## Metabolite changes in Plasmodium falciparum-infected red blood cells treated with artemisinin

Artemisinin is an endoperoxide antimalarial that is activated by heme iron released during the parasite's digestion of host hemoglobin. It then damages many parasite proteins. Red blood cells infected with trophozoite-stage P. falciparum 3D7 were purified and exposed to artemisinin at ten times its IC50 or to DMSO for 2.5 hours before metabolite extraction and LC-MS.

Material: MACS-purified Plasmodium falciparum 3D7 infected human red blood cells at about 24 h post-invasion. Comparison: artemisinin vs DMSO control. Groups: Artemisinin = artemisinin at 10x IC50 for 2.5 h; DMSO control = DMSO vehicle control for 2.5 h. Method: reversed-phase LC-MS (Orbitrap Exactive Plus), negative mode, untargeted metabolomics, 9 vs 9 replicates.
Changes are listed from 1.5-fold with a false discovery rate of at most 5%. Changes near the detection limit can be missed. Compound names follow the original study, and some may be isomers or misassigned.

Of 59 compounds tested, 2 were higher and 9 lower in “Artemisinin” than in “DMSO control”.

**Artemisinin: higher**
- Cytidine	2.2x
- CDP-ethanolamine	1.7x

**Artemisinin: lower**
- Pro-Asp	7.4x
- Pro-Glu	6.6x
- Pro-Val-Asn-Phe	6.3x
- Pro-Glu-Glu	5.8x
- N-Acetylornithine	4.8x
- Pro-Glu-Glu-Lys	3.3x
- Pipecolic acid	1.9x
- Orotic acid	1.7x
- Fumaric acid	1.5x

Hemoglobin-derived peptides dominate the decreases, with Pro-Asp falling 7.4-fold and Pro-Glu 6.6-fold, in line with impaired hemoglobin digestion. Cytidine and CDP-ethanolamine rise. The nine replicates per group are technical repeats, apparently three sets of three, rather than nine independent cultures.